## NUDT20 (Nudix hydrolase 20, chloroplastic) in Arabidopsis thaliana [Q8VXZ0]

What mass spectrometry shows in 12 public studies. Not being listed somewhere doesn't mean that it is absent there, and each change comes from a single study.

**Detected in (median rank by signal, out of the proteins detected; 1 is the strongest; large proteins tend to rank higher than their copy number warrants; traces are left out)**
shoot | #2900 of 6100 (2 studies, 1900 to 3900)
rosette | #2600 of 4000 (2 studies, 1500 to 3600)
whole plant | #3100 of 5500 (4 studies, 1900 to 4500)
seedling | #3500 of 6100 (3 studies, 3300 to 4000)

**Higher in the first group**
24 h white light vs 0 h (etiolated), in whole seedlings of Arabidopsis thaliana Col-0 grown 3 days in the dark: 1.7-fold (n=3)
72 h white light vs 0 h (etiolated), in whole seedlings of Arabidopsis thaliana Col-0 grown 3 days in the dark: 2.1-fold (n=3)

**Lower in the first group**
carbon starvation vs control with carbon, in atg5 knockout, in Arabidopsis thaliana plants: 2.4-fold (n=4)
nitrogen starvation vs control with nitrogen, in atg8 nine-gene mutant, in Arabidopsis thaliana plants: 1.6-fold (n=4)